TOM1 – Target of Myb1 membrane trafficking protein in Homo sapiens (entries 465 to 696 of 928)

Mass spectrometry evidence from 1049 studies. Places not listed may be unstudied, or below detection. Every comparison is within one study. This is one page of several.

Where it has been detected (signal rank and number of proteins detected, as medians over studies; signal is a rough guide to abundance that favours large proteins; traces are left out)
HFFF-TERT fibroblasts (Homo sapiens with Vaccinia virus) — no. 3300 of 6900 (2 studies, 3200 to 3400)
colon organoids — no. 3400 of 7500 (1 study)
C3A cells — no. 2300 of 3400 (1 study)
HL-60 cells — no. 3100 of 5900 (1 study)
KM12SM cells — no. 3300 of 6700 (1 study)
RKO cells — no. 3400 of 7000 (5 studies, 1000 to 4300)
A549-hACE2 cells — no. 3300 of 6700 (1 study)
HEK293 Flp-In cells — no. 3700 of 8400 (1 study)
SK-N-BE(2)-C cells — no. 2800 of 4700 (1 study)
transplanted colon organoids — no. 2800 of 4700 (1 study)
H441 cells — no. 3600 of 7700 (2 studies, 3500 to 3600)
fibroblasts (Homo sapiens with Murine respirovirus) — no. 3500 of 7300 (1 study)
VL-17A cells — no. 3200 of 6100 (1 study)
NBL-S cells — no. 2500 of 3900 (1 study)
THP-1 macrophages (Homo sapiens with Vaccinia virus) — no. 3400 of 7200 (1 study)
induced pluripotent stem cells — no. 3600 of 7700 (14 studies, middle half 3100 to 3800)
acute myeloid leukemia cells — no. 2700 of 4300 (1 study)
H9 embryonic stem cells — no. 2700 of 4600 (1 study)
OVCAR-8 cells — no. 3200 of 6300 (2 studies, 3100 to 3400)
SK-N-BE(2) cells — no. 3300 of 6600 (2 studies, 2900 to 3800)
sperm — no. 2900 of 5000 (3 studies, 1900 to 3700)
A375 cells — no. 3200 of 6100 (4 studies, 2100 to 3900)
A549 cells (Homo sapiens with Influenza A virus) — no. 3900 of 8800 (2 studies, 3000 to 4800)
BT-474 cells — no. 3200 of 6100 (3 studies, 2900 to 4200)
A549-ACE2 cells (Homo sapiens with Severe acute respiratory syndrome coronavirus 2) — no. 3100 of 5700 (3 studies, 1900 to 3200)
U937 cells — no. 3100 of 5800 (5 studies, 2100 to 4600)
HCT116 cells — no. 3300 of 6100 (18 studies, middle half 2700 to 3800)
2-cell embryo — no. 3200 of 6100 (1 study)
1BR3-hTERT cells — no. 3600 of 7400 (1 study)
limbal epithelial stem cells — no. 2700 of 4100 (1 study)
lymphoma cell lines — no. 4000 of 9100 (1 study)
NCI-H929 cells — no. 3900 of 8500 (1 study)
H460 cells — no. 3400 of 6500 (1 study)
A549-hACE2 cells (Homo sapiens with Severe acute respiratory syndrome coronavirus 2) — no. 3400 of 6700 (1 study)
CD4+ T cells — no. 3700 of 7700 (2 studies, 3000 to 4300)
SW620 cells — no. 3400 of 6700 (4 studies, 2200 to 4600)
SKOV3-IP1 cells — no. 3300 of 6300 (1 study)
A549-ACE2 cells — no. 3200 of 5700 (3 studies, 2200 to 3300)
OVCAR-3 cells — no. 3900 of 8700 (2 studies, 3500 to 4400)
rectal cancer — no. 2700 of 4000 (1 study)
LM2 cells — no. 3600 of 7400 (1 study)
K562 cells — no. 3600 of 7000 (12 studies, middle half 2900 to 4300)
mammary xenograft tumor (Homo sapiens with Mus musculus) — no. 3800 of 8100 (1 study)
Huh7 xenograft tumor (Homo sapiens with Mus musculus) — no. 2800 of 4400 (1 study)
BT-549 cells — no. 3600 of 7000 (3 studies, 2700 to 3800)
U251 cells — no. 3200 of 5400 (3 studies, 2400 to 3500)
SW1990 cells — no. 3600 of 7000 (1 study)
iPSC-derived neural cells — no. 3900 of 8300 (1 study)
PC-3 cells — no. 3400 of 6400 (5 studies, 1800 to 4400)
HT-29 cells — no. 3700 of 7500 (5 studies, 2300 to 4500)
DKFZ-BT40 cells — no. 3200 of 5600 (1 study)
Caco-2 cells (Homo sapiens with Severe acute respiratory syndrome coronavirus 2) — no. 3100 of 5200 (3 studies, 1600 to 3700)
CaOV3 cells — no. 3100 of 5000 (1 study)
T24 cells — no. 3300 of 5700 (3 studies, 1300 to 4700)
Ewing sarcoma xenograft tumors (Homo sapiens with Mus musculus) — no. 3200 of 5600 (1 study)
KM12C cells — no. 3600 of 6800 (1 study)
A549-ACE2 cells (Homo sapiens with Severe acute respiratory syndrome-related coronavirus) — no. 3300 of 5700 (1 study)
LS174T cells — no. 3400 of 6000 (1 study)
blood platelets — no. 2800 of 4100 (1 study)
PLB-985 cells — no. 3400 of 5900 (1 study)
HEK293A cells — no. 2900 of 4400 (1 study)
SIG-M5 cells — no. 3300 of 5800 (1 study)
BE(2)-C cells — no. 3800 of 7400 (1 study)
MV4-11 cells — no. 3600 of 6700 (5 studies, 2200 to 3900)
KCNR cells — no. 4100 of 8700 (1 study)
HCC1937 cells — no. 2800 of 4100 (1 study)
ovarian clear cell carcinoma cells — no. 3500 of 6100 (1 study)
SW1463 cells — no. 4100 of 8600 (1 study)
gastric cancer cell lines — no. 3800 of 7500 (1 study)
A549 cells — no. 3800 of 7200 (19 studies, middle half 2700 to 4100)
OCI-AML2 cells — no. 3500 of 6100 (1 study)
OCI-AML3 cells — no. 3500 of 6000 (1 study)
EA.hy926 cells — no. 4000 of 7900 (2 studies, 3200 to 4700)
PANC-1 cells — no. 3800 of 7200 (4 studies, 2800 to 4500)
hESC-derived organoids — no. 3800 of 7200 (1 study)
pluripotent stem cells — no. 3400 of 5600 (1 study)
SD-1 cells — no. 3400 of 5700 (1 study)
OCI-AML5 cells — no. 3500 of 5900 (1 study)
skin tumor — no. 3700 of 6500 (1 study)
HFFF-TERT fibroblasts (Homo sapiens with Human betaherpesvirus 5) — no. 3800 of 7000 (2 studies, 3500 to 4100)
QBI-293 cells — no. 3800 of 7000 (1 study)
NALM-6 cells — no. 4100 of 8100 (1 study)
Capan-2 cells — no. 3200 of 4900 (1 study)
22Rv1 cells — no. 3500 of 6000 (5 studies, 2200 to 4800)
Mono-Mac-6 cells — no. 3600 of 6000 (1 study)
HAP1 cells — no. 3900 of 7100 (9 studies, middle half 3400 to 3900)
cultured breast cell line — no. 3800 of 6900 (1 study)
Jurkat cells — no. 3700 of 6500 (13 studies, middle half 3000 to 4200)
EGI-1 cells — no. 3500 of 5800 (1 study)
neural progenitor cells — no. 4000 of 7500 (2 studies, 3600 to 4500)
embryonic stem cells — no. 4000 of 7200 (5 studies, 2800 to 4700)
PSN1 cells — no. 4400 of 8900 (1 study)
A431 cells — no. 4200 of 8000 (2 studies, 3900 to 4500)
iPSC-derived cardiac cells — no. 3900 of 6800 (1 study)
Burkitt lymphoma tumor — no. 3300 of 4900 (1 study)
MOLT-4 cells — no. 3700 of 6100 (1 study)
GAMG cells — no. 4000 of 7000 (2 studies, 3900 to 4000)
pelvis — no. 3500 of 5400 (1 study)
VCaP cells — no. 4000 of 7100 (1 study)
vertebra — no. 3600 of 5700 (1 study)
AsPC-1 cells — no. 3500 of 5300 (2 studies, 2800 to 4200)
BLM cells — no. 4200 of 7700 (1 study)
OECM-1 cells — no. 3900 of 6700 (1 study)
MEG-01 cells — no. 4100 of 7300 (2 studies, 3700 to 4600)
MM6 cells — no. 3700 of 5900 (1 study)
HPNE cells — no. 3400 of 4900 (1 study)
ME-1 cells — no. 3700 of 5800 (1 study)
A549 cells (Homo sapiens with Human adenovirus C serotype 5) — no. 3600 of 5600 (1 study)
HT-1080 cells — no. 4000 of 6600 (2 studies, 3400 to 4600)
Mast97 cells — no. 4600 of 8700 (1 study)
SNU-C5 cells — no. 4400 of 8000 (1 study)
HPAF-II cells — no. 3400 of 4900 (1 study)
MD55A3 cells — no. 4300 of 7700 (1 study)
MAST109 cells — no. 4600 of 8700 (1 study)
skull — no. 3500 of 5100 (1 study)
SNU-C5 cells (Homo sapiens with Escherichia coli) — no. 4700 of 9100 (1 study)
Kasumi-1 cells — no. 3800 of 5900 (1 study)
KM12 cells — no. 4100 of 6700 (1 study)
A549 cells (Homo sapiens with Severe acute respiratory syndrome coronavirus 2) — no. 3800 of 6000 (2 studies, 3200 to 4500)
UM-UC-3 cells — no. 3600 of 5200 (1 study)
JeKo-1 cells — no. 3700 of 5500 (1 study)
ML-2 cells — no. 3800 of 5800 (1 study)
bone marrow plasma cells — no. 3800 of 5900 (1 study)
MIA PaCa-2 cells — no. 4000 of 6500 (6 studies, 2800 to 4700)
SW480 cells — no. 4400 of 7900 (5 studies, 3600 to 5700)
A549 cells (Homo sapiens with Influenza B virus) — no. 3700 of 5300 (1 study)
mesangial cells — no. 4200 of 6800 (1 study)
HaCaT cells — no. 4800 of 9000 (2 studies, 4400 to 5200)
vertebra bone marrow — no. 3700 of 5400 (1 study)
SH-SY5Y cells — no. 4500 of 8000 (10 studies, middle half 4000 to 4800)
RS4;11 cells — no. 3900 of 5800 (1 study)
MEL202 R625G-DEG cells — no. 4500 of 7900 (1 study)
T-REx-293 cells — no. 4800 of 8900 (1 study)
iPSC-derived dopaminergic neurons — no. 4700 of 8800 (1 study)
NCI-H1568 cells — no. 4300 of 7200 (1 study)
SEM cells — no. 4600 of 8100 (1 study)
pancreatic cancer cells — no. 4000 of 6300 (1 study)
SCaBER cells — no. 3800 of 5400 (1 study)
D283 Med cells — no. 5000 of 9600 (1 study)
DU145 cells — no. 4100 of 6200 (2 studies, 4000 to 4100)
KYSE-270 cells — no. 4700 of 8300 (1 study)
stem cell-derived cerebral organoids — no. 3900 of 5600 (1 study)
TIG-3 cells — no. 4300 of 6700 (1 study)
SK-MEL-2 cells — no. 4800 of 8000 (1 study)
renal proximal tubular epithelial cells — no. 4600 of 7500 (1 study)
cultured cancer cells — no. 5000 of 8300 (1 study)
A549 cells (Homo sapiens with Simian adenovirus Y25 with Severe acute respiratory syndrome coronavirus 2) — no. 4400 of 6400 (1 study)
proximal tubular epithelial cells — no. 4400 of 6400 (1 study)
SK-MEL-147 cells — no. 5000 of 8000 (1 study)
Flp-In T-REx 293 cells — no. 5200 of 8300 (1 study)
renal proximal tubular epithelial cells (Homo sapiens with BK polyomavirus) — no. 4900 of 7500 (1 study)
LS1034 cells — no. 5100 of 7900 (1 study)
urothelial cells — no. 5200 of 7500 (1 study)

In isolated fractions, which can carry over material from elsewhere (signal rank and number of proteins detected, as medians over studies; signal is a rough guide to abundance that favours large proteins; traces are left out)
seminal plasma, extracellular vesicles — no. 230 of 2200 (1 study)
engineered vascular tissue, soluble extract — no. 720 of 8100 (1 study)
iPSC-derived motor neurons, synaptosomes — no. 520 of 3300 (1 study)
engineered vascular tissue, ECM-enriched extract (guanidine) — no. 970 of 7800 (1 study)
retinal pigment epithelium, mitochondria-enriched fraction — no. 740 of 4100 (1 study)
OMM2.5 cells, extracellular vesicles — no. 470 of 1600 (1 study)
retina, lysis buffer extract — no. 860 of 4400 (1 study)
A549 cells, late endosomes (Homo sapiens with Influenza A virus) — no. 1100 of 7200 (1 study)
hippocampus, lysis buffer extract — no. 900 of 4300 (1 study)
iPSC-derived astrocytes, extracellular vesicles — no. 850 of 3600 (1 study)
myoblasts, membranes — no. 780 of 3000 (1 study)
HEK293T cells, lysosomes — no. 810 of 2700 (1 study)
MRC-5 cells, membranes — no. 820 of 2800 (1 study)
foreskin fibroblasts, cytoplasm — no. 1200 of 5900 (1 study)
K562 cells, lysosomes — no. 970 of 3700 (1 study)
retina, RIPA buffer extract — no. 1200 of 4600 (1 study)
HEK293T cells, microsomes — no. 1500 of 6400 (1 study)

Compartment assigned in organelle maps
cytosol — U2OS cells, SGBS preadipocytes, iPSC-CMs, A549 cells
cytoplasm — MRC-5 cells, fibroblasts

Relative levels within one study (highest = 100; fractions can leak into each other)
HCC1419 cells 100, BT-20 cells 62, HCC1143 cells 59, MDA-MB-157 cells 52, down to CAL-51 cells 32
foreskin fibroblasts 100, embryoid bodies 29, induced pluripotent stem cells 22
foreskin fibroblasts 100, embryoid bodies 61, embryonic stem cells 51
foreskin fibroblasts 100, embryoid bodies 76, embryonic stem cells 43
MM1 cells 100, SKM-1 cells 71, PL-21 cells 57, SET-2 cells 49, down to KG-1 cells 9
G-361 cells 100, SK-MEL-1 cells 63, SK-MEL-3 cells 51, SH-4 cells 34, down to A375 cells 16
COR-L24 cells 100, SU.86.86 cells 65, TT cells 64, KYSE-270 cells 20
fractions of trophectoderm stem cells: extracellular vesicles 100, whole 38
HEK293T cells 100, Jurkat cells 63, CAL-33 cells 62, SK-N-AS cells 50
adipocytes 100, white adipose tissue 69, stromal vascular fraction 34
U2OS cells 100, HEK293T cells 61, RPE1 cells 58, HCT116 cells 28
Hep3B cells 100, SNU-387 cells 47, Huh7 cells 42, HuH-6 cells 36, down to PLC/PRF/5 cells 15
NCI-H2030 cells 100, NCI-H1975 cells 67, LPS141 cells 52, Jurkat cells 48, down to SK-MEL-147 cells 20
HPAC cells 100, SW1990 cells 61, PANC-1 cells 44, AsPC-1 cells 44, down to Panc 10.05 cells 12
Hep3B cells 100, SNU-387 cells 47, Huh7 cells 42, Huh-6 cells 36, down to PH5CM-LTb1 cells 9
fractions of HEK293T cells: microsomes 100, whole 55, REEP5-positive ER membrane vesicles 27
fractions of MDA-MB-231 cells: small extracellular vesicles 100, blebbisomes 47, motile vesicles 34, large extracellular vesicles 33

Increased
human 1BR3-hTERT immortalized fibroblasts | 6 Gy irradiation (48 h) vs untreated, in PBRM1 knockout cells | 1.4× (n=2)
human A375 melanoma cells | vemurafenib (24 h) vs untreated | 2× (n=3)
human A549 lung adenocarcinoma cells | bleomycin (60 ug/mL, 72 h) vs DMSO control | 1.8× (n=5)
human A549 lung adenocarcinoma cells | dexamethasone (1 µM, 48 h) vs untreated | 2.6× (n=4)
human A549 lung carcinoma cells | cisplatin vs dimethylformamide vehicle | 1.5× (n=5)
chromatin fraction of human BLaER1 cells | ML-792 (SUMOi) vs DMSO, 24 h after induction | 2.7× (n=3)
engineered cardiac microtissues from human embryonic stem cell-derived cardiomyocytes and fibroblasts | hESC-macrophage engraftment vs no macrophages, day 3 | 2.1× (n=7)
human pluripotent stem cell-derived cardiac organoids | directed maturation protocol vs serum-free protocol | 1.6× (n=4)
human cerebral organoids derived from stem cells | day 43 vs day 0 of differentiation | 1.5× (n=4)
human cerebral organoids derived from stem cells | day 70 vs day 0 of differentiation | 1.6× (n=4)
human cerebral organoids derived from stem cells | day 120 vs day 0 of differentiation | 2× (n=4)
primary chronic lymphocytic leukemia B cells from peripheral blood of patients, cultured ex vivo | 48 h after BCR stimulation vs before stimulation | 1.6× (n=6)
primary chronic lymphocytic leukemia B cells from peripheral blood of patients, cultured ex vivo | 96 h after BCR stimulation vs before stimulation | 2.9× (n=6)
differentiated epithelial cells of human colon organoids grown in vitro vs stem cells of human colon organoids grown in vitro | differentiated cells vs stem cells | 1.5× (n=3)
primary human coronary artery endothelial cells cultured for 7 days | 1% O2 vs 20% O2 for 7 days | 2.1× (n=5)
10-week cortical organoids differentiated from human induced pluripotent stem cells vs human induced pluripotent stem cells (UCLiOO017-A-1 line) | cortical organoids (IDMA medium) vs undifferentiated iPSCs | 1.7× (n=3)
cultured human cells | covalent PIN1 inhibitor CL41 vs DMSO | 1.4× (n=2)
cultured human cells (FamC set) | Torin plus ATR inhibitor vs Torin alone | 1.5× (n=4)
cultured human cells (FamB set) | Torin plus ATR inhibitor vs Torin alone | 1.6× (n=4)
human neural stem cells differentiated in culture for 14 days vs human neural stem cells in culture | 14 days of differentiation (PBS) vs undifferentiated | 1.6× (n=3)
human neocortex-derived neuroepithelial stem cell cultures | 30 days of differentiation vs undifferentiated stem cells | 1.6× (n=3)
embryoid bodies differentiated from human HS980 embryonic stem cells vs human HS980 embryonic stem cells | embryoid body differentiation vs undifferentiated stem cells | 1.7× (n=3)
microdissected parenchymal regions of pancreas from pancreatic ductal adenocarcinoma patients | neoplastic parenchyma vs histologically healthy acinar parenchyma | 3× (n=9)
human HCCLM3 hepatocellular carcinoma cells | TGFB1 (10 ng/mL, 48 h) vs untreated | 1.8× (n=3)
human HCT116 cells with auxin-inducible degron-tagged UPF1 | auxin-induced UPF1 depletion (24 h) vs DMSO | 1.6× (n=4)
extracellular vesicles from human HEK-293T cells | TSPAN3 overexpression vs CD63 overexpression | 1.9× (n=3)
lysosomes purified from human HEK293T cells | LYSET knockout vs wild type | 2.2× (n=3)
human induced pluripotent stem cells undergoing hepatogenic differentiation | day 12 of HC3X differentiation vs day 0 undifferentiated | 6.1× (n=4)
human induced pluripotent stem cells undergoing hepatogenic differentiation | day 20 of HC3X differentiation vs day 0 undifferentiated | 5.5× (n=4)
3D spheroids of primary human hepatocytes | serum-free substitute vs fetal bovine serum at seeding, 1 week culture | 1.6× (n=4)
human HT-1080 fibrosarcoma cells | miR-940 overexpression vs control pre-miR transfection | 1.9× (n=4)
human HT29 colorectal cancer cells | PHD2 and GSTP1 double knockout vs control | 1.5× (n=3)
proliferative early-passage human IMR90 lung fibroblasts | Inflachromene (5 days) vs untreated | 1.6× (n=3)
induced hepatocytes differentiated from human iPSCs in culture vs human induced pluripotent stem cells | induced hepatocytes vs iPSCs, both control | 2.1× (n=5)
H9 human embryonic stem cells differentiating into induced neurons by NGN2 induction | day 2 vs day 0 of neuronal differentiation | 1.5× (n=2)
H9 human embryonic stem cells differentiating into induced neurons by NGN2 induction | day 4 vs day 0 of neuronal differentiation | 2× (n=2)
H9 human embryonic stem cells differentiating into induced neurons by NGN2 induction | day 6 vs day 0 of neuronal differentiation | 1.9× (n=2)
H9 human embryonic stem cells differentiating into induced neurons by NGN2 induction | day 8 vs day 0 of neuronal differentiation | 2.3× (n=2); this study has 2 more such comparisons
human iPSC-derived NGN2-induced glial-free excitatory neurons (igNeurons) differentiated from iPSCs | 9 days of differentiation vs undifferentiated iPSCs | 3.2× (n=3)
human iPSC-derived NGN2-induced glial-free excitatory neurons (igNeurons) differentiated from iPSCs | day 40 neurons vs undifferentiated iPSCs | 3.3× (n=3)
human iPSC-derived cells carrying doxycycline-inducible NGN2, cultured feeder-free | day 7 of neuronal induction vs undifferentiated iPSCs | 2× (n=3)
human iPSC-derived cells carrying doxycycline-inducible NGN2, cultured feeder-free | day 14 of neuronal induction vs undifferentiated iPSCs | 1.6× (n=3)
human induced pluripotent stem cells 201B7 vs human dermal fibroblasts HDF1388 in culture | iPSC 201B7 vs parental dermal fibroblasts | 2× (n=3)